Title: Equus caballus cytosolic non-specific dipeptidase (XP_023503757.1)

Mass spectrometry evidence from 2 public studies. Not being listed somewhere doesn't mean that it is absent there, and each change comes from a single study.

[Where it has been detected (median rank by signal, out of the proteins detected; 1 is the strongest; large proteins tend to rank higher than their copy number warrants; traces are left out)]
conceptus — rank 130 of 730 (1 study)

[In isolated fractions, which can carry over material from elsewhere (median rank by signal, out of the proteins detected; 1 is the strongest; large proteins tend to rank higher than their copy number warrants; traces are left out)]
uterine fluid, extracellular vesicles — rank 150 of 950 (1 study)

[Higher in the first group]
day 12 vs day 10 of gestation, in embryos of light-breed mares: 1.6x (n=5)
day 13 vs day 10 of gestation, in embryos of light-breed mares: 2.1x (n=3)